**NADP-dependent oxidoreductase domain-containing protein (LOC100146514) in Equus caballus**

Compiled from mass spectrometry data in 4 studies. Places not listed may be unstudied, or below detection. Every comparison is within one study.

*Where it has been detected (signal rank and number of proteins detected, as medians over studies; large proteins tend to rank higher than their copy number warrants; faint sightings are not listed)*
  left ventricle — #420 of 2700 (1 study)
  right atrium — #580 of 3000 (1 study)
  articular cartilage — #590 of 3000 (1 study)
  left atrium — #680 of 2800 (2 studies, 560 to 800)
  deep digital flexor tendon — #1500 of 3900 (1 study)
  superficial digital flexor tendon — #1700 of 4600 (1 study)
  common digital extensor tendon — #1600 of 3800 (1 study)